# Os09g0572700 (Os09g0572700 protein) in Oryza sativa

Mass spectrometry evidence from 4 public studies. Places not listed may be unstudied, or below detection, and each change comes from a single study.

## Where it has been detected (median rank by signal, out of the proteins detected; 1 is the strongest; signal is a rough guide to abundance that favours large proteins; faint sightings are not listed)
seedling: no. 870 of 4200 (1 study)
leaf: no. 1800 of 7700 (2 studies, 1800 to 1900)
seed: no. 4100 of 6000 (1 study)

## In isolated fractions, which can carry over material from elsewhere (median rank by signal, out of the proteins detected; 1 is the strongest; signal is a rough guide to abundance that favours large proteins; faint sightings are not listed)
shoot, extracellular vesicles: no. 1100 of 3900 (1 study)

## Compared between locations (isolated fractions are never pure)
Oryza sativa | seed vs leaf | 3.7-fold lower (n=3)